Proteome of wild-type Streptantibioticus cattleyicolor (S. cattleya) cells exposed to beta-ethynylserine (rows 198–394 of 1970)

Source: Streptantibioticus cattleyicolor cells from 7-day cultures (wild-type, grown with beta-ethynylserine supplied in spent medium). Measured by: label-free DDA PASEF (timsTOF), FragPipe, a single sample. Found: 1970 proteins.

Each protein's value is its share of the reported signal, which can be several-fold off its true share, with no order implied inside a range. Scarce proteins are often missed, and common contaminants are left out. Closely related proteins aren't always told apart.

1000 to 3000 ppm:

| gene | protein id | description |
| --- | --- | --- |
| cmcI | F8LFQ4 | Hydroxylase |
| glyQS | F8JP02 | Glycine--tRNA ligase |
| groES | F8JZD1 | Co-chaperonin GroES |
| gyrA | F8JSF4 | DNA gyrase subunit A |
| ilvD | G8WWS1 | Dihydroxy-acid dehydratase |
| pgi | F8K0P9 | Glucose-6-phosphate isomerase |
| rplE | F8JYG1 | Large ribosomal subunit protein uL5 |
| rplJ | F8JYD0 | Large ribosomal subunit protein uL10 |
| rplS | F8JTN6 | Large ribosomal subunit protein bL19 |
| rpsC | F8JYF6 | Small ribosomal subunit protein uS3 |
| rpsD | F8JZA1 | Small ribosomal subunit protein uS4 |
| SCATT_02420 | F8JVY2 | LTD domain-containing protein |
| SCATT_06660 | F8JU26 | N5,N10-methylenetetrahydromethanopterin reductase-related protein |
| SCATT_12770 | F8K0X9 | Two-component system response regulator |
| SCATT_13010 | F8K1Y1 | Dihydrolipoyl dehydrogenase |
| SCATT_14690 | F8K486 | Putative O-methyltransferase |
| SCATT_15370 | F8K4E5 | Ferredoxin reductase |
| SCATT_15620 | F8JNZ2 | AAA+ ATPase domain-containing protein |
| SCATT_15820 | F8JP11 | Neutral metalloproteinase |
| SCATT_19300 | G8WTV6 | Phosphotransferase system EIIC |
| SCATT_20800 | F8JZS1 | Cystathionine beta-synthase |
| SCATT_25370 | F8K0S7 | Sulfurtransferase |
| SCATT_26220 | G8WZL7 | Substrate-binding region of ABC-type glycine betaine transport system |
| SCATT_26380 | G8WZN3 | Coenzyme F420 biosynthesis-associated protein |
| SCATT_30910 | F8JSE5 | Putative regulatory protein |
| SCATT_37940 | F8K193 | deoxyribose-phosphate aldolase |
| SCATT_40910 | F8JPA9 | RNA polymerase sigma factor |
| SCATT_52910 | G8X134 | Uncharacterized protein |
| SCATT_p01950 | F8JL33 | Putative acyl-CoA thioesterase |
| SCATT_p09040 | F8JNE0 | Putative methyltransferase |
| SCATT_p11320 | F8JMJ3 | Acyl-CoA synthetase |
| SCATT_p11620 | G8XET2 | histidine kinase |
| SCATT_p15800 | G8XH55 | JmjC domain-containing protein |
| SCATT_p16580 | G8XHL4 | Peptidoglycan recognition protein family domain-containing protein |

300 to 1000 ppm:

| gene name | accession | name |
| --- | --- | --- |
| add | F8K180 | Adenosine deaminase |
| alaS | G8X3T6 | Alanine--tRNA ligase |
| apt | F8K4V8 | Adenine phosphoribosyltransferase |
| aroC | G8X3U0 | Chorismate synthase |
| aspS | F8JR89 | Aspartate--tRNA ligase |
| atpF | F8JQ87 | ATP synthase subunit b |
| besB | G8XHD7 | L-2-amino-4-chloropent-4-enoate dechlorinase/desaturase |
| bioD | F8JJV5 | ATP-dependent dethiobiotin synthetase BioD |
| cobT | F8K0Z7 | Nicotinate-nucleotide--dimethylbenzimidazole phosphoribosyltransferase |
| dapB | G8WXP7 | 4-hydroxy-tetrahydrodipicolinate reductase |
| ffh | F8JTM6 | Signal recognition particle protein |
| folD | F8K086 | Bifunctional protein FolD |
| ftsH | F8K2B2 | ATP-dependent zinc metalloprotease FtsH |
| glmM | F8JZB0 | Phosphoglucosamine mutase |
| glpK | F8K2K5 | Glycerol kinase |
| leuS | F8JYT1 | Leucine--tRNA ligase |
| ligA | F8JRH3 | DNA ligase |
| metG | F8JR84 | Methionine--tRNA ligase |
| mtnA | F8K2V4 | Methylthioribose-1-phosphate isomerase |
| ndk | F8JR14 | Nucleoside diphosphate kinase |
| nuoD | F8JXG4 | NADH-quinone oxidoreductase subunit D |
| pckG | F8K2D0 | Phosphoenolpyruvate carboxykinase |
| pfp | F8K0V3 | Pyrophosphate--fructose 6-phosphate 1-phosphotransferase |
| pheT | F8K2Q9 | Phenylalanine--tRNA ligase beta subunit |
| polA | F8JZ21 | DNA polymerase I |
| proS | F8JTN0 | Proline--tRNA ligase |
| purA | F8JVJ7 | Adenylosuccinate synthetase |
| purC | F8JVK7 | Phosphoribosylaminoimidazole-succinocarboxamide synthase |
| rnj | F8JUQ4 | Ribonuclease J |
| rplA | F8JYC8 | Large ribosomal subunit protein uL1 |
| rplB | F8JYF4 | Large ribosomal subunit protein uL2 |
| rplK | F8JYC7 | Large ribosomal subunit protein uL11 |
| rplM | F8JZA8 | Large ribosomal subunit protein uL13 |
| rplO | F8JYG8 | Large ribosomal subunit protein uL15 |
| rplX | F8JYG0 | Large ribosomal subunit protein uL24 |
| rpmB | G8WUZ5 | Large ribosomal subunit protein bL28 |
| rpsG | F8JYD5 | Small ribosomal subunit protein uS7 |
| SCATT_01050 | F8K2Y8 | Glyoxalase/bleomycin resistance protein/dioxygenase |
| SCATT_01200 | F8K302 | D-alanyl-D-alanine carboxypeptidase |
| SCATT_03140 | F8JNV3 | Peptidase S1 domain-containing protein |
| SCATT_03840 | F8JPR4 | DUF885 domain-containing protein |
| SCATT_06790 | F8JU38 | Probable acetyl-CoA acetyltransferase |
| SCATT_07310 | F8JV21 | Acetoacetyl-CoA synthase |
| SCATT_08150 | F8JW16 | Electron transfer flavoprotein |
| SCATT_08210 | F8JW21 | Putative aldolase |
| SCATT_09400 | F8JX35 | Acyl-CoA dehydrogenase |
| SCATT_10110 | F8JY00 | Modulator of DNA gyrase |
| SCATT_10120 | F8JY01 | Metalloprotease TldD/E C-terminal domain-containing protein |
| SCATT_10310 | F8JY18 | Helix-turn-helix domain-containing protein |
| SCATT_10420 | F8JY26 | Cobaltochelatase |
| SCATT_10640 | F8JYW3 | Aldehyde dehydrogenase |
| SCATT_10790 | F8JYX8 | ABC transporter ATP-binding protein |
| SCATT_12740 | G8WTK2 | Cytochrome bc1 complex Rieske iron-sulfur subunit |
| SCATT_12810 | F8K0Y3 | cytochrome-c oxidase |
| SCATT_12830 | F8K0Y6 | Putative carbohydrate kinase |
| SCATT_13360 | F8K217 | HTH-type transcriptional regulator malR |
| SCATT_13410 | G8WW56 | Glutamine synthetase |
| SCATT_13900 | G8WWA5 | C4-type zinc ribbon domain-containing protein |
| SCATT_13910 | F8K350 | Nif3-like dinuclear metal center hexameric protein |
| SCATT_14270 | G8WZ49 | Putative ThiJ/PfpI family protein |
| SCATT_14430 | F8K391 | Transcriptional regulator, XRE family |
| SCATT_14770 | F8K495 | Tellurium resistance protein |
| SCATT_15610 | F8JNZ1 | Tetratricopeptide repeat protein |
| SCATT_17110 | F8JQZ9 | Putative acetyltransferase |
| SCATT_17500 | F8JR29 | Aminopeptidase N |
| SCATT_18310 | G8WRR8 | Citrate synthase |
| SCATT_18420 | F8JSA0 | Agmatinase |
| SCATT_18960 | F8JTC0 | N-acetyl-glucosamine catabolism protein |
| SCATT_19580 | F8JUC0 | beta-N-acetylhexosaminidase |
| SCATT_19650 | F8JUC7 | DNA-binding protein HU 1 |
| SCATT_20070 | G8WWH1 | DNA-binding response regulator MtrA |
| SCATT_20170 | F8JVB0 | Phosphomannomutase/phosphoglucomutase |
| SCATT_20570 | F8JZR7 | Gram-positive cocci surface proteins LPxTG domain-containing protein |
| SCATT_20820 | F8JVG4 | Acetyl-CoA acetyltransferase |
| SCATT_23410 | F8JZ47 | TetR family transcriptional regulator |
| SCATT_24480 | F8K044 | Putative TerD-family protein |
| SCATT_25380 | F8K140 | DUF2993 domain-containing protein |
| SCATT_26430 | F8K2C0 | asparagine synthase (glutamine-hydrolyzing) |
| SCATT_27010 | F8K3F4 | TIGR02680 family protein |
| SCATT_29150 | F8JQ22 | Endonuclease |
| SCATT_29440 | F8JQ51 | Terpene synthase |
| SCATT_29840 | F8JR59 | Putative fatty acid CoA ligase |
| SCATT_30020 | F8K2S3 | Aminopeptidase P |
| SCATT_30330 | F8JRA1 | Mycothiol-dependent maleylpyruvate isomerase metal-binding domain-containing protein |
| SCATT_30540 | F8JSB2 | Dehydrogenase |
| SCATT_31080 | F8JSF6 | 6-phosphogluconate dehydrogenase C-terminal domain-containing protein |
| SCATT_31400 | F8JTF2 | Single-stranded DNA-binding protein |
| SCATT_32110 | G8WZY1 | Cytochrome P450 |
| SCATT_33010 | F8JVH1 | 4Fe-4S ferredoxin-type domain-containing protein |
| SCATT_33480 | F8K2W3 | DNA-binding protein |
| SCATT_34010 | G8WSD8 | Phage transcriptional regulator |
| SCATT_34770 | G8WUF9 | NADH-quinone oxidoreductase subunit F |
| SCATT_34830 | F8JXH2 | Proton-translocating NADH-quinone oxidoreductase, chain L |
| SCATT_35470 | F8JYC4 | Aminotransferase |
| SCATT_36580 | F8JZE7 | Glycerol-3-phosphate dehydrogenase |
| SCATT_38460 | G8WR60 | ATPase |
| SCATT_38660 | F8K2E5 | Secretory protein |
| SCATT_38980 | F8K2H5 | Fumarate hydratase class I |
| SCATT_39010 | F8K517 | Fructose-1,6-bisphosphatase |
| SCATT_39190 | F8K2J0 | DGQHR domain-containing protein |
| SCATT_39210 | F8K2J2 | Methyltransferase domain-containing protein |
| SCATT_39600 | F8K3L3 | Peptide transport system ATP-binding subunit |
| SCATT_39860 | F8K3N5 | Acyl CoA isomerase |
| SCATT_40220 | F8K4N7 | Putative sulfurylase |
| SCATT_40820 | F8K4T8 | Sugar transporter sugar binding protein |
| SCATT_40920 | F8JPB0 | Putative anti-sigma factor |
| SCATT_42190 | F8K547 | Thioredoxin |
| SCATT_43040 | F8K562 | YD repeat protein |
| SCATT_43050 | G8WSX0 | Uncharacterized protein |
| SCATT_43140 | F8JRH7 | Uncharacterized protein |
| SCATT_43400 | F8JSI7 | L-glutamate gamma-semialdehyde dehydrogenase |
| SCATT_43530 | G8WUW0 | Citrate lyase beta subunit |
| SCATT_44580 | F8JQM6 | Adenosine deaminase |
| SCATT_45410 | F8JUT0 | Extracellular solute-binding protein family 3 |
| SCATT_45630 | F8JUU6 | IucA/IucC family protein |
| SCATT_45850 | F8JVP6 | Proline aminopeptidase |
| SCATT_46050 | F8JVR6 | Protease |
| SCATT_46550 | F8JWM8 | Monooxygenase |
| SCATT_47620 | F8JXN1 | Acetyl-CoA synthetase |
| SCATT_48390 | F8JYJ3 | N5,N10-methylene |
| SCATT_48640 | F8JYL6 | Putative acyl-peptide hydrolase |
| SCATT_49440 | F8JZL4 | Putative peptidase |
| SCATT_49550 | F8JZM5 | Acetamidase/Formamidase |
| SCATT_49860 | G8X0W8 | Glutamyl-tRNA(Gln) amidotransferase subunit A |
| SCATT_51150 | F8K1I6 | Peptidase M20 dimerisation domain-containing protein |
| SCATT_51630 | F8K2M4 | Proteasome component |
| SCATT_51900 | F8JRV0 | Alanine racemase N-terminal domain-containing protein |
| SCATT_52170 | F8K3Q2 | Glyceraldehyde-3-phosphate dehydrogenase |
| SCATT_53090 | F8K4W1 | DUF349 domain-containing protein |
| SCATT_53330 | F8K4Y4 | Putative transcriptional regulator |
| SCATT_53420 | F8K4Z3 | Putative integration host factor |
| SCATT_53840 | F8JPI6 | HNH endonuclease |
| SCATT_54090 | F8JPL1 | Putative aldehyde dehydrogenase |
| SCATT_56290 | F8JSU2 | Cytochrome P450 |
| SCATT_56490 | F8JSV6 | Oxidoreductase |
| SCATT_56830 | F8JTW4 | 2-oxoglutarate-dependent ethylene/succinate-forming enzyme |
| SCATT_56840 | F8JTW5 | N-(5-amino-5-carboxypentanoyl)-L-cysteinyl-D-valine synthase |
| SCATT_p00890 | F8JLJ8 | Peptidase S9 prolyl oligopeptidase active site domain protein |
| SCATT_p02930 | F8JKM3 | Short-chain alcohol dehydrogenase/reductase |
| SCATT_p04110 | F8JJW8 | Secreted protein |
| SCATT_p04860 | G8XGC1 | Glycogen debranching enzyme |
| SCATT_p05050 | F8JJH5 | Periplasmic binding protein |
| SCATT_p05120 | G8XGE7 | Luciferase-like monooxygenase |
| SCATT_p05500 | G8XGR6 | Amino acid adenylation domain protein |
| SCATT_p06780 | F8JJ36 | Secreted protein |
| SCATT_p07130 | F8JJ03 | Alpha-mannosidase |
| SCATT_p07210 | F8JIZ7 | chitinase |
| SCATT_p09110 | F8JND3 | Enoyl-CoA hydratase carB-like protein |
| SCATT_p10110 | F8JN44 | Transcriptional regulator, GntR family |
| SCATT_p10350 | F8JMX4 | Metallophosphoesterase |
| SCATT_p10950 | F8JMS6 | ATP-binding protein |
| SCATT_p11010 | F8JMS0 | Superoxide dismutase |
| SCATT_p11040 | G8XEE4 | Uncharacterized protein |
| SCATT_p11130 | F8JMQ9 | Amino acid adenylation domain-containing protein |
| SCATT_p11760 | F8JMF4 | Amidohydrolase 2 |
| SCATT_p13410 | F8JLN8 | Oxidoreductase |
| SCATT_p13710 | G8XG34 | Glutamine amidotransferase class-II |
| SCATT_p14630 | F8JKY7 | Putative FAD-binding dehydrogenase |
| sucC | F8K078 | Succinate--CoA ligase |
| sucD | F8K079 | Succinate--CoA ligase |
| topA | F8JP70 | DNA topoisomerase 1 |
| trpD | F8K0X4 | Anthranilate phosphoribosyltransferase |
| zwf | F8JXT7 | Glucose-6-phosphate 1-dehydrogenase |